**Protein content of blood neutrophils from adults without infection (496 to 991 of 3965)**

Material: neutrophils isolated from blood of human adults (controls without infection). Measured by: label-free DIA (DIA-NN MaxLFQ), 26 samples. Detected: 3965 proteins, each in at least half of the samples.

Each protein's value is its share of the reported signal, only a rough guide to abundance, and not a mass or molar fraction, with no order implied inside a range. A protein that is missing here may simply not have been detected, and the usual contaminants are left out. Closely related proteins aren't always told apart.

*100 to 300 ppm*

| gene name | protein |
| --- | --- |
| ABI1 | Abl interactor 1 |
| ABRACL | Costars family protein ABRACL |
| ACADVL | Very long-chain specific acyl-CoA dehydrogenase, mitochondrial |
| ACLY | ATP-citrate synthase |
| ACTA1 | Actin, alpha skeletal muscle |
| ACTR1B/ACTR1A | Beta-centractin |
| ADD1 | Alpha-adducin |
| ADGRG3 | Adhesion G protein-coupled receptor G3 |
| ADISSP | Adipose-secreted signaling protein |
| AGL | Glycogen debranching enzyme |
| AIF1 | Allograft inflammatory factor 1 |
| AKR1A1 | Aldo-keto reductase family 1 member A1 |
| ALAD | Delta-aminolevulinic acid dehydratase |
| ALDOC | Fructose-bisphosphate aldolase C |
| ALOX15 | Polyunsaturated fatty acid lipoxygenase ALOX15 |
| ANKRD44 | Serine/threonine-protein phosphatase 6 regulatory ankyrin repeat subunit B |
| AP1B1 | AP-1 complex subunit beta-1 |
| AP2A1 | AP-2 complex subunit alpha-1 |
| APBB1IP | Amyloid beta A4 precursor protein-binding family B member 1-interacting protein |
| APOBR | Apolipoprotein B receptor |
| ARCN1 | Coatomer subunit delta |
| ARF6 | ADP-ribosylation factor 6 |
| ARHGAP25 | Rho GTPase-activating protein 25 |
| ARHGAP4 | Rho GTPase-activating protein 4 |
| ARHGAP45 | Rho GTPase-activating protein 45 |
| ARHGAP9 | Rho GTPase-activating protein 9 |
| ASAP1 | Arf-GAP with SH3 domain, ANK repeat and PH domain-containing protein 1 |
| ATIC | Bifunctional purine biosynthesis protein ATIC |
| ATP5F1D | ATP synthase F(1) complex subunit delta, mitochondrial |
| ATP5ME | ATP synthase F(0) complex subunit e, mitochondrial |
| ATP5MG | ATP synthase F(0) complex subunit g, mitochondrial |
| ATP6V1E1 | V-type proton ATPase subunit E 1 |
| ATP6V1G1 | V-type proton ATPase subunit G 1 |
| BAX | Apoptosis regulator BAX |
| BCAP31 | B-cell receptor-associated protein 31 |
| BCL2L15 | Bcl-2-like protein 15 |
| BSG | Basigin |
| C5AR1 | C5a anaphylatoxin chemotactic receptor 1 |
| CA4 | Carbonic anhydrase 4 |
| CAND1 | Cullin-associated NEDD8-dissociated protein 1 |
| CAPZA2 | F-actin-capping protein subunit alpha-2 |
| CAST | Calpastatin |
| CCT2 | T-complex protein 1 subunit beta |
| CCT4 | T-complex protein 1 subunit delta |
| CCT5 | T-complex protein 1 subunit epsilon |
| CCT6A | T-complex protein 1 subunit zeta |
| CD44 | CD44 antigen |
| CD93 | Complement component C1q receptor |
| CDC37 | Hsp90 co-chaperone Cdc37 |
| CEACAM6 | Cell adhesion molecule CEACAM6 |
| CHMP4B | Charged multivesicular body protein 4b |
| CLTA | Clathrin light chain A |
| CLTCL1/CLTC | Clathrin heavy chain 2 |
| CMPK1 | UMP-CMP kinase |
| COPA | Coatomer subunit alpha |
| COPB2 | Coatomer subunit beta' |
| CORO7 | Coronin-7 |
| COX6C | Cytochrome c oxidase subunit 6C |
| CR1 | Complement receptor type 1 |
| CREG1 | Protein CREG1 |
| CSK | Tyrosine-protein kinase CSK |
| CTBS | Di-N-acetylchitobiase |
| CUL3 | Cullin-3 |
| CUTA | Protein CutA |
| CYCS | Cytochrome c |
| CYFIP1/CYFIP2 | Cytoplasmic FMR1-interacting protein 1 |
| DCTN2 | Dynactin subunit 2 |
| DEFA3 | Neutrophil defensin 3 |
| DEK | Protein DEK |
| DHX9 | ATP-dependent RNA helicase A |
| DNAJC13 | DnaJ homolog subfamily C member 13 |
| DNAJC8 | DnaJ homolog subfamily C member 8 |
| DNM2 | Dynamin-2 |
| DOCK2 | Dedicator of cytokinesis protein 2 |
| DOK3 | Docking protein 3 |
| DPP3 | Dipeptidyl peptidase 3 |
| DUSP23 | Dual specificity protein phosphatase 23 |
| DYNC1H1 | Cytoplasmic dynein 1 heavy chain 1 |
| EDF1 | Endothelial differentiation-related factor 1 |
| ERO1A | ERO1-like protein alpha |
| ERP44 | Endoplasmic reticulum resident protein 44 |
| ESD | S-formylglutathione hydrolase |
| ETHE1 | Persulfide dioxygenase ETHE1, mitochondrial |
| FBL | rRNA 2'-O-methyltransferase fibrillarin |
| FCGR2A | Low affinity immunoglobulin gamma Fc region receptor II-a |
| FDPS | Farnesyl pyrophosphate synthase |
| FEN1 | Flap endonuclease 1 |
| FES | Tyrosine-protein kinase Fes/Fps |
| FGD3 | FYVE, RhoGEF and PH domain-containing protein 3 |
| FKBP2 | Peptidyl-prolyl cis-trans isomerase FKBP2 |
| FLII | Protein flightless-1 homolog |
| FTL | Ferritin light chain |
| FUBP1 | Far upstream element-binding protein 1 |
| GBE1 | 1,4-alpha-glucan-branching enzyme |
| GET3 | ATPase GET3 |
| GGH | Gamma-glutamyl hydrolase |
| GGT1 | Glutathione hydrolase 1 proenzyme |
| GIMAP4 | GTPase IMAP family member 4 |
| GLO1 | Lactoylglutathione lyase |
| GNA13 | Guanine nucleotide-binding protein subunit alpha-13 |
| GNAQ | Guanine nucleotide-binding protein G(q) subunit alpha |
| GPSM3 | G-protein-signaling modulator 3 |
| GPX1 | Glutathione peroxidase 1 |
| GSDMD | Gasdermin-D |
| GSTK1 | Glutathione S-transferase kappa 1 |
| GYS1 | Glycogen [starch] synthase, muscle |
| HADHA | Trifunctional enzyme subunit alpha, mitochondrial |
| HADHB | Trifunctional enzyme subunit beta, mitochondrial |
| HEBP2 | Heme-binding protein 2 |
| HEXB | Beta-hexosaminidase subunit beta |
| HK1 | Hexokinase-1 |
| HMGB3 | High mobility group protein B3 |
| HNRNPAB | Heterogeneous nuclear ribonucleoprotein A/B |
| HSD17B11 | Estradiol 17-beta-dehydrogenase 11 |
| HSPA9 | Stress-70 protein, mitochondrial |
| HVCN1 | Voltage-gated hydrogen channel 1 |
| IDH1 | Isocitrate dehydrogenase [NADP] cytoplasmic |
| IDH2 | Isocitrate dehydrogenase [NADP], mitochondrial |
| IL18 | Interleukin-18 |
| ILF2 | Interleukin enhancer-binding factor 2 |
| IMPDH2 | Inosine-5'-monophosphate dehydrogenase 2 |
| INPP5D | Phosphatidylinositol 3,4,5-trisphosphate 5-phosphatase 1 |
| KCTD12 | BTB/POZ domain-containing protein KCTD12 |
| KEL | Kell blood group glycoprotein |
| KHSRP | Far upstream element-binding protein 2 |
| KIF5B | Kinesin-1 heavy chain |
| LAMTOR1 | Ragulator complex protein LAMTOR1 |
| LCP2 | Lymphocyte cytosolic protein 2 |
| LILRA1/LILRA3/LILRB1 | Leukocyte immunoglobulin-like receptor subfamily A member 1 |
| LILRA3 | Leukocyte immunoglobulin-like receptor subfamily A member 3 |
| LIMS1 | LIM and senescent cell antigen-like-containing domain protein 1 |
| LNPK | Endoplasmic reticulum junction formation protein lunapark |
| LSM3 | U6 snRNA-associated Sm-like protein LSm3 |
| LSM7 | U6 snRNA-associated Sm-like protein LSm7 |
| LST1 | Leukocyte-specific transcript 1 protein |
| LYN | Tyrosine-protein kinase Lyn |
| MAP2K3 | Dual specificity mitogen-activated protein kinase kinase 3 |
| MAPK1 | Mitogen-activated protein kinase 1 |
| MAPK14 | Mitogen-activated protein kinase 14 |
| MBOAT7 | Membrane-bound acylglycerophosphatidylinositol O-acyltransferase MBOAT7 |
| ME2 | NAD-dependent malic enzyme, mitochondrial |
| MICAL1 | [F-actin]-monooxygenase MICAL1 |
| MMP25 | Matrix metalloproteinase-25 |
| MSL1 | Male-specific lethal 1 homolog |
| MSRA | Mitochondrial peptide methionine sulfoxide reductase |
| MTHFD1 | C-1-tetrahydrofolate synthase, cytoplasmic |
| MYO1G | Unconventional myosin-Ig |
| NANS | N-acetylneuraminate-9-phosphate synthase |
| NIBAN1 | Protein Niban 1 |
| NIT2 | Omega-amidase NIT2 |
| NME1 | Nucleoside diphosphate kinase A |
| NPEPPS | Puromycin-sensitive aminopeptidase |
| NSF | Vesicle-fusing ATPase |
| OLA1 | Obg-like ATPase 1 |
| ORM2 | Alpha-1-acid glycoprotein 2 |
| OTUB1 | Ubiquitin thioesterase OTUB1 |
| PA2G4 | Proliferation-associated protein 2G4 |
| PAFAH1B3 | Platelet-activating factor acetylhydrolase IB subunit alpha1 |
| PCBP2 | Poly(rC)-binding protein 2 |
| PDCD10 | Programmed cell death protein 10 |
| PDIA4 | Protein disulfide-isomerase A4 |
| PDIA6 | Protein disulfide-isomerase A6 |
| PDXK | Pyridoxal kinase |
| PHB1 | Prohibitin 1 |
| PIP4P2 | Type 2 phosphatidylinositol 4,5-bisphosphate 4-phosphatase |
| PLCG2 | 1-phosphatidylinositol 4,5-bisphosphate phosphodiesterase gamma-2 |
| PLEKHO2 | Pleckstrin homology domain-containing family O member 2 |
| POTEI | POTE ankyrin domain family member I |
| PPA1 | Inorganic pyrophosphatase |
| PPP1CA | Serine/threonine-protein phosphatase PP1-alpha catalytic subunit |
| PPP1CB | Serine/threonine-protein phosphatase PP1-beta catalytic subunit |
| PPP1CC/PPP1CA/PPP1CB | Serine/threonine-protein phosphatase PP1-gamma catalytic subunit |
| PPP1R12A | Protein phosphatase 1 regulatory subunit 12A |
| PPP3CA | Protein phosphatase 3 catalytic subunit alpha |
| PRCP | Lysosomal Pro-X carboxypeptidase |
| PRKAR1A | cAMP-dependent protein kinase type I-alpha regulatory subunit |
| PRKCD | Protein kinase C delta type |
| PRKCSH | Glucosidase 2 subunit beta |
| PRKDC | DNA-dependent protein kinase catalytic subunit |
| PRSS3 | Trypsin-3 |
| PSMA3 | Proteasome subunit alpha type-3 |
| PSMA4 | Proteasome subunit alpha type-4 |
| PSMA5 | Proteasome subunit alpha type-5 |
| PSMB2 | Proteasome subunit beta type-2 |
| PSMB8 | Proteasome subunit beta type-8 |
| PSMC1 | 26S proteasome regulatory subunit 4 |
| PSMC2 | 26S proteasome regulatory subunit 7 |
| PSMC3 | 26S proteasome regulatory subunit 6A |
| PSMD4 | 26S proteasome non-ATPase regulatory subunit 4 |
| PSMD9 | 26S proteasome non-ATPase regulatory subunit 9 |
| PTPA | Serine/threonine-protein phosphatase 2A activator |
| QPCT | Glutaminyl-peptide cyclotransferase |
| QSOX1 | Sulfhydryl oxidase 1 |
| RAB14 | Ras-related protein Rab-14 |
| RAB18 | Ras-related protein Rab-18 |
| RAB21 | Ras-related protein Rab-21 |
| RAB31 | Ras-related protein Rab-31 |
| RAB32 | Ras-related protein Rab-32 |
| RAB8A | Ras-related protein Rab-8A |
| RABIF | Guanine nucleotide exchange factor MSS4 |
| RAC1 | Ras-related C3 botulinum toxin substrate 1 |
| RAD23B | UV excision repair protein RAD23 homolog B |
| RALA/RALB | Ras-related protein Ral-A |
| RALY | RNA-binding protein Raly |
| RAP1A | Ras-related protein Rap-1A |
| RAP2A/RAP2B/RAP2C | Ras-related protein Rap-2a |
| RASSF2 | Ras association domain-containing protein 2 |
| RCSD1 | CapZ-interacting protein |
| RGS14 | Regulator of G-protein signaling 14 |
| ROCK1 | Rho-associated protein kinase 1 |
| RPE | Ribulose-phosphate 3-epimerase |
| RPL10A | Large ribosomal subunit protein uL1 |
| RPL22 | Large ribosomal subunit protein eL22 |
| RPN1 | Dolichyl-diphosphooligosaccharide--protein glycosyltransferase subunit 1 |
| RPS12 | Small ribosomal subunit protein eS12 |
| RPS13 | Small ribosomal subunit protein uS15 |
| RPS14 | Small ribosomal subunit protein uS11 |
| RPS15A | Small ribosomal subunit protein uS8 |
| RPS2 | Small ribosomal subunit protein uS5 |
| RPS25 | Small ribosomal subunit protein eS25 |
| RPS26 | Small ribosomal subunit protein eS26 |
| RPS3 | Small ribosomal subunit protein uS3 |
| RPS3A | Small ribosomal subunit protein eS1 |
| RPS8 | Small ribosomal subunit protein eS8 |
| RPS9 | Small ribosomal subunit protein uS4 |
| RPSA | Small ribosomal subunit protein uS2 |
| RSU1 | Ras suppressor protein 1 |
| SACM1L | Phosphatidylinositol-3-phosphatase SAC1 |
| SAR1A | Small COPII coat GTPase SAR1A |
| SARS1 | Serine--tRNA ligase, cytoplasmic |
| SASH3 | SAM and SH3 domain-containing protein 3 |
| SEC22B | Vesicle-trafficking protein SEC22b |
| SEPTIN5 | Septin-5 |
| SEPTIN6 | Septin-6 |
| SEPTIN9 | Septin-9 |
| SH3GL1 | Endophilin-A2 |
| SLC16A3 | Monocarboxylate transporter 4 |
| SLC25A24 | Mitochondrial adenyl nucleotide antiporter SLC25A24 |
| SLC25A3 | Solute carrier family 25 member 3 |
| SLC44A2 | Choline transporter-like protein 2 |
| SMAP2 | Stromal membrane-associated protein 2 |
| SNAP23 | Synaptosomal-associated protein 23 |
| SNRNP70 | U1 small nuclear ribonucleoprotein 70 kDa |
| SNRPB/SNRPN | Small nuclear ribonucleoprotein-associated proteins B and B' |
| SNRPD2 | Small nuclear ribonucleoprotein Sm D2 |
| SNRPD3 | Small nuclear ribonucleoprotein Sm D3 |
| SNRPE | Small nuclear ribonucleoprotein E |
| SPTAN1 | Spectrin alpha chain, non-erythrocytic 1 |
| SPTBN1 | Spectrin beta chain, non-erythrocytic 1 |
| SQOR | Sulfide:quinone oxidoreductase, mitochondrial |
| SRGN | Serglycin |
| STBD1 | Starch-binding domain-containing protein 1 |
| STXBP2 | Syntaxin-binding protein 2 |
| SUB1 | Activated RNA polymerase II transcriptional coactivator p15 |
| SUMO1 | Small ubiquitin-related modifier 1 |
| SUN2 | SUN domain-containing protein 2 |
| SYK | Tyrosine-protein kinase SYK |
| SYNE2 | Nesprin-2 |
| TCIRG1 | V-type proton ATPase 116 kDa subunit a 3 |
| TCP1 | T-complex protein 1 subunit alpha |
| TF | Serotransferrin |
| TKFC | Triokinase/FMN cyclase |
| TMA7 | Translation machinery-associated protein 7 |
| TMEM109 | Voltage-gated monoatomic cation channel TMEM109 |
| TMX1 | Thioredoxin-related transmembrane protein 1 |
| TOLLIP | Toll-interacting protein |
| TPD52L2 | Tumor protein D54 |
| TSN | Translin |
| TUFM | Elongation factor Tu, mitochondrial |
| TXNL1 | Thioredoxin-like protein 1 |
| TYMP | Thymidine phosphorylase |
| U2AF1 | Splicing factor U2AF 35 kDa subunit |
| UCHL3 | Ubiquitin carboxyl-terminal hydrolase isozyme L3 |
| UFC1 | Ubiquitin-fold modifier-conjugating enzyme 1 |
| UFM1 | Ubiquitin-fold modifier 1 |
| USP5 | Ubiquitin carboxyl-terminal hydrolase 5 |
| VAMP8 | Vesicle-associated membrane protein 8 |
| VAPA | Vesicle-associated membrane protein-associated protein A |
| VAV1 | Proto-oncogene vav |
| VDAC1 | Non-selective voltage-gated ion channel VDAC1 |
| VDAC2 | Non-selective voltage-gated ion channel VDAC2 |
| VNN1 | Pantetheinase |
| VNN2 | Pantetheine hydrolase VNN2 |
| VPS13C | Intermembrane lipid transfer protein VPS13C |
| VPS26A | Vacuolar protein sorting-associated protein 26A |
| VPS35 | Vacuolar protein sorting-associated protein 35 |
| VPS4B | Vacuolar protein sorting-associated protein 4B |
| WASF2 | Actin-binding protein WASF2 |
| YKT6 | Synaptobrevin homolog YKT6 |

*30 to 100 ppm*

| gene name | protein |
| --- | --- |
| ABHD14B | Putative protein-lysine deacylase ABHD14B |
| ACADM | Medium-chain specific acyl-CoA dehydrogenase, mitochondrial |
| ACAP1 | Arf-GAP with coiled-coil, ANK repeat and PH domain-containing protein 1 |
| ACAT1 | Acetyl-CoA acetyltransferase, mitochondrial |
| ACP1 | Low molecular weight phosphotyrosine protein phosphatase |
| ADD2 | Beta-adducin |
| ADD3 | Gamma-adducin |
| ADK | Adenosine kinase |
| ADSL | Adenylosuccinate lyase |
| AGFG1 | Arf-GAP domain and FG repeat-containing protein 1 |
| AKR7A2 | Aflatoxin B1 aldehyde reductase member 2 |
| ALDH2 | Aldehyde dehydrogenase, mitochondrial |
| ALDH3B1 | Aldehyde dehydrogenase family 3 member B1 |
| AP1S2 | AP-1 complex subunit sigma-2 |
| AP2B1/AP1B1 | AP-2 complex subunit beta |
| AP2M1 | AP-2 complex subunit mu |
| APAF1 | Apoptotic protease-activating factor 1 |
| APOA1 | Apolipoprotein A-I |
| APPL1 | DCC-interacting protein 13-alpha |
| ARHGEF6 | Rho guanine nucleotide exchange factor 6 |
| ARL6IP5 | PRA1 family protein 3 |
| ARRB2 | Beta-arrestin-2 |
| ATG3 | Ubiquitin-like-conjugating enzyme ATG3 |
| ATG7 | Ubiquitin-like modifier-activating enzyme ATG7 |
| ATP1A1 | Sodium/potassium-transporting ATPase subunit alpha-1 |
| ATP2A1/ATP2A2/ATP2A3 | Sarcoplasmic/endoplasmic reticulum calcium ATPase 1 |
| ATP6AP1 | V-type proton ATPase subunit S1 |
| B2M | Beta-2-microglobulin |
| BACC1 | BPTF-associated chromatin complex component 1 |
| BANF1 | Barrier-to-autointegration factor |
| BROX | BRO1 domain-containing protein BROX |
| CCDC88B | Coiled-coil domain-containing protein 88B |
| CD53 | Leukocyte surface antigen CD53 |
| CD55 | Complement decay-accelerating factor |
| CKAP4 | Cytoskeleton-associated protein 4 |
| CLEC12A | C-type lectin domain family 12 member A |
| COMT | Catechol O-methyltransferase |
| COPB1 | Coatomer subunit beta |
| CTSA | Lysosomal protective protein |
| CYB5R3 | NADH-cytochrome b5 reductase 3 |
| CYFIP2 | Cytoplasmic FMR1-interacting protein 2 |
| CYSTM1 | Cysteine-rich and transmembrane domain-containing protein 1 |
| DDX17 | Probable ATP-dependent RNA helicase DDX17 |
| DEF6 | Differentially expressed in FDCP 6 homolog |
| DENR | Density-regulated protein |
| DNM3 | Dynamin-3 |
| DPP7 | Dipeptidyl peptidase 2 |
| DPYSL2 | Dihydropyrimidinase-related protein 2 |
| DYNLRB1 | Dynein light chain roadblock-type 1 |
| EIF2S1 | Eukaryotic translation initiation factor 2 subunit 1 |
| EIF3K | Eukaryotic translation initiation factor 3 subunit K |
| EIF4A1 | Eukaryotic initiation factor 4A-I |
| EIF4B | Eukaryotic translation initiation factor 4B |
| EIF6 | Eukaryotic translation initiation factor 6 |
| ELMO1 | Engulfment and cell motility protein 1 |
| ETFB | Electron transfer flavoprotein subunit beta |
| EVI2B | Protein EVI2B |
| EWSR1 | RNA-binding protein EWS |
| FADD | FAS-associated death domain protein |
| FAH | Fumarylacetoacetase |
| FGB | Fibrinogen beta chain |
| FPR1 | fMet-Leu-Phe receptor |
| FTH1 | Ferritin heavy chain |
| GALK1 | Galactokinase |
| GCLM | Glutamate--cysteine ligase regulatory subunit |
| GDI1 | Rab GDP dissociation inhibitor alpha |
| GGCT | Gamma-glutamylcyclotransferase |
| GNB4 | Guanine nucleotide-binding protein subunit beta-4 |
| GNPDA1 | Glucosamine-6-phosphate deaminase 1 |
| GRHPR | Glyoxylate reductase/hydroxypyruvate reductase |
| GSS | Glutathione synthetase |
| HDDC2 | 5'-deoxynucleotidase HDDC2 |
| HDHD2 | Haloacid dehalogenase-like hydrolase domain-containing protein 2 |
| HEBP1 | Heme-binding protein 1 |
| HEXA | Beta-hexosaminidase subunit alpha |
| HGS | Hepatocyte growth factor-regulated tyrosine kinase substrate |
| HNRNPH3 | Heterogeneous nuclear ribonucleoprotein H3 |
| HNRNPUL2 | Heterogeneous nuclear ribonucleoprotein U-like protein 2 |
| HSD17B10 | 3-hydroxyacyl-CoA dehydrogenase type-2 |
| HSD17B12 | Very-long-chain 3-oxoacyl-CoA reductase |
| HSD17B4 | Peroxisomal multifunctional enzyme type 2 |
| HSPA4 | Heat shock 70 kDa protein 4 |
| IFI35 | Interferon-induced 35 kDa protein |
| IGKC | Immunoglobulin kappa constant |
| ILF3 | Interleukin enhancer-binding factor 3 |
| IMPA1 | Inositol monophosphatase 1 |
| IST1 | IST1 homolog |
| KHDRBS1 | KH domain-containing, RNA-binding, signal transduction-associated protein 1 |
| LILRB2 | Leukocyte immunoglobulin-like receptor subfamily B member 2 |
| LMAN1 | Protein ERGIC-53 |
| LRCH4 | Leucine-rich repeat and calponin homology domain-containing protein 4 |
| LRRC25 | Leucine-rich repeat-containing protein 25 |
| LRRFIP1 | Leucine-rich repeat flightless-interacting protein 1 |
| LSM8 | U6 snRNA-associated Sm-like protein LSm8 |
| MAN2B1 | Lysosomal alpha-mannosidase |
| MAP1S | Microtubule-associated protein 1S |
| MAP2K2 | Dual specificity mitogen-activated protein kinase kinase 2 |
| MAPK3 | Mitogen-activated protein kinase 3 |
| MGST2 | Microsomal glutathione S-transferase 2 |
| MOB1B | MOB kinase activator 1B |
| MYO18A | Unconventional myosin-XVIIIa |
| NADK | NAD kinase |
| NCF1 | Neutrophil cytosol factor 1 |
| NCKAP1L | Nck-associated protein 1-like |
| NLRC4 | NLR family CARD domain-containing protein 4 |
| NME2P1/NME2 | Putative nucleoside diphosphate kinase |
| NONO | Non-POU domain-containing octamer-binding protein |
| NSFL1C | NSFL1 cofactor p47 |
| NT5C2 | Cytosolic purine 5'-nucleotidase |
| PABPC1 | Polyadenylate-binding protein 1 |
| PACSIN2 | Protein kinase C and casein kinase substrate in neurons protein 2 |
| PAICS | Bifunctional phosphoribosylaminoimidazole carboxylase/phosphoribosylaminoimidazole succinocarboxamide synthetase |
| PAXX | Protein PAXX |
| PDCD6 | Programmed cell death protein 6 |
| PFKL | ATP-dependent 6-phosphofructokinase, liver type |
| PGP | Glycerol-3-phosphate phosphatase |
| PHB2 | Prohibitin-2 |
| PIP4K2A | Phosphatidylinositol 5-phosphate 4-kinase type-2 alpha |
| PKN1 | Serine/threonine-protein kinase N1 |
| PLCB2 | 1-phosphatidylinositol 4,5-bisphosphate phosphodiesterase beta-2 |
| PLEK | Pleckstrin |
| PPA2 | Inorganic pyrophosphatase 2, mitochondrial |
| PPM1B | Protein phosphatase 1B |
| PPP6R2 | Serine/threonine-protein phosphatase 6 regulatory subunit 2 |
| PREX1 | Phosphatidylinositol 3,4,5-trisphosphate-dependent Rac exchanger 1 protein |
| PRKACA/PRKACB | cAMP-dependent protein kinase catalytic subunit alpha |
| PSMA2 | Proteasome subunit alpha type-2 |
| PSMB1 | Proteasome subunit beta type-1 |
| PSMB3 | Proteasome subunit beta type-3 |
| PSMB9 | Proteasome subunit beta type-9 |
| PSMC4 | 26S proteasome regulatory subunit 6B |
| PSMD11 | 26S proteasome non-ATPase regulatory subunit 11 |
| PSMD13 | 26S proteasome non-ATPase regulatory subunit 13 |
| PSMD14 | 26S proteasome non-ATPase regulatory subunit 14 |
| PSMD8 | 26S proteasome non-ATPase regulatory subunit 8 |
| PSME2 | Proteasome activator complex subunit 2 |
| PSTPIP1 | Proline-serine-threonine phosphatase-interacting protein 1 |
| PTK2B | Protein-tyrosine kinase 2-beta |
| RAB11FIP1 | Rab11 family-interacting protein 1 |
| RAB24 | Ras-related protein Rab-24 |
| RAP2B | Ras-related protein Rap-2b |
| RFLNB | Refilin-B |
| RPIA | Ribose-5-phosphate isomerase |
| RPL3 | Large ribosomal subunit protein uL3 |
| RPL4 | Large ribosomal subunit protein uL4 |
| RPS10 | Small ribosomal subunit protein eS10 |
| RPS16 | Small ribosomal subunit protein uS9 |
| RPS18 | Small ribosomal subunit protein uS13 |
| RPS20 | Small ribosomal subunit protein uS10 |
| RPS21 | Small ribosomal subunit protein eS21 |
| RPS4X | Small ribosomal subunit protein eS4, X isoform |
| RUVBL1 | RuvB-like 1 |
| SARNP | SAP domain-containing ribonucleoprotein |
| SCAMP2 | Secretory carrier-associated membrane protein 2 |
| SCCPDH | Saccharopine dehydrogenase-like oxidoreductase |
| SELENBP1 | Methanethiol oxidase |
| SELL | L-selectin |
| SF3B1 | Splicing factor 3B subunit 1 |
| SF3B2 | Splicing factor 3B subunit 2 |
| SFXN1 | Sideroflexin-1 |
| SH3BP1 | SH3 domain-binding protein 1 |
| SIGLEC5 | Sialic acid-binding Ig-like lectin 5 |
| SIPA1 | Signal-induced proliferation-associated protein 1 |
| SKP1 | S-phase kinase-associated protein 1 |
| SLC25A6 | ADP/ATP translocase 3 |
| SLK | STE20-like serine/threonine-protein kinase |
| SNCA | Alpha-synuclein |
| SNX27 | Sorting nexin-27 |
| SRP14 | Signal recognition particle 14 kDa protein |
| SRP9 | Signal recognition particle 9 kDa protein |
| SRRT | Serrate RNA effector molecule homolog |
| SSB | Lupus La protein |
| SSR1 | Translocon-associated protein subunit alpha |
| STEAP4 | Metalloreductase STEAP4 |
| STING1 | Stimulator of interferon genes protein |
| STK26/STK24 | Serine/threonine-protein kinase 26 |
| SYNCRIP | Heterogeneous nuclear ribonucleoprotein Q |
| SYNGR2 | Synaptogyrin-2 |
| TAPBP | Tapasin |
| TDP1 | Tyrosyl-DNA phosphodiesterase 1 |
| THEMIS2 | Protein THEMIS2 |
| THYN1 | Thymocyte nuclear protein 1 |
| TMX4 | Thioredoxin-related transmembrane protein 4 |
| TNFAIP8L2 | Tumor necrosis factor alpha-induced protein 8-like protein 2 |
| TOP1 | DNA topoisomerase 1 |
| TPM4 | Tropomyosin alpha-4 chain |
| TPT1 | Translationally-controlled tumor protein |
| TRAPPC3 | Trafficking protein particle complex subunit 3 |
| TRIM28 | Transcription intermediary factor 1-beta |
| TTLL12 | Tubulin--tyrosine ligase-like protein 12 |
| TUBA3C/TUBA3D/TUBA3E | Tubulin alpha-3C chain |
| TUBB4A/TUBB4B | Tubulin beta-4A chain |
| TUBB6 | Tubulin beta-6 chain |
| TXNDC12 | Thioredoxin domain-containing protein 12 |
| U2AF2 | Splicing factor U2AF 65 kDa subunit |
| UBE2D3/UBE2D2 | Ubiquitin-conjugating enzyme E2 D3 |
| UBE2K | Ubiquitin-conjugating enzyme E2 K |
| UBE2M | NEDD8-conjugating enzyme Ubc12 |
| UBLCP1 | Ubiquitin-like domain-containing CTD phosphatase 1 |
| UQCRFS1 | Cytochrome b-c1 complex subunit Rieske, mitochondrial |
| USO1 | General vesicular transport factor p115 |
| USP14 | Ubiquitin carboxyl-terminal hydrolase 14 |
| VAMP7 | Vesicle-associated membrane protein 7 |
| VPS29 | Vacuolar protein sorting-associated protein 29 |
| VRK1 | Serine/threonine-protein kinase VRK1 |
| WBP2 | WW domain-binding protein 2 |
| YARS1 | Tyrosine--tRNA ligase, cytoplasmic |